Drosophila melanogaster CG6767 CG6767, isoform A

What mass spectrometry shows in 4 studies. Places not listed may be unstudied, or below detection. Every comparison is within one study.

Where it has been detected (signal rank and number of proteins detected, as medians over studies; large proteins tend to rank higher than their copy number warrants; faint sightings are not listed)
  whole body	rank 640 of 3100 (1 study)
  S2R+ cells	rank 1500 of 4200 (1 study)
  female reproductive tract	rank 1100 of 1700 (1 study)

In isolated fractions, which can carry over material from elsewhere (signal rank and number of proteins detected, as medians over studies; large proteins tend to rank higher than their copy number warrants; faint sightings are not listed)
  embryo, nucleus	rank 1000 of 3600 (1 study)